**BTB-protein-VII, isoform F (BtbVII) in Drosophila melanogaster [Q9VZU5]**

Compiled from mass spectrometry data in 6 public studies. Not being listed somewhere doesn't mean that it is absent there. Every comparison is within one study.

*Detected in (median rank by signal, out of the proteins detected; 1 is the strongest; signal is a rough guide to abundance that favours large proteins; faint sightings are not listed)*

* prepupa [rank 2900 of 6900 (1 study)]
* head [rank 3900 of 5800 (2 studies, 3600 to 4200)]

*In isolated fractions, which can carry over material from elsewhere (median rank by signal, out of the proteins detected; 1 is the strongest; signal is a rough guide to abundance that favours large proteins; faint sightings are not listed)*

* Kc167 cells, nucleus [rank 1000 of 3600 (1 study)]

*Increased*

* Virilizer knockdown vs lacZ control knockdown, in Drosophila S2R+ cells: 2-fold (n=4)

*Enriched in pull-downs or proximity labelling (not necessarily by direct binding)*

* anti-dCoREST pull-down vs IgG control, in anti-dCoREST pull-downs from nuclear extracts of Drosophila melanogaster S2 cells: 3.4-fold (n=4)